Chlamydomonas reinhardtii CHLRE_03g172300v5 (CR057 protein)

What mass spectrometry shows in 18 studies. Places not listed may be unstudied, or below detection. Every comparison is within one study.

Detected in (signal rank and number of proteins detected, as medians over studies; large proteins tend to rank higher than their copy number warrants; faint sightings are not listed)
  cultured cells: no. 290 of 2400 (14 studies, middle half 120 to 410)

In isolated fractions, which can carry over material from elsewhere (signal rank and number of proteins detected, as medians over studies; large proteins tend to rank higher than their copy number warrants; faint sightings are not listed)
  cultured cells, lipid droplets: no. 13 of 390 (1 study)
  cultured cells, thylakoid membranes: no. 51 of 1300 (1 study)
  cultured cells, thylakoids: no. 69 of 2200 (1 study)
  cultured cells, membranes: no. 76 of 1800 (1 study)
  thylakoids, BN-PAGE gel region: no. 140 of 820 (1 study)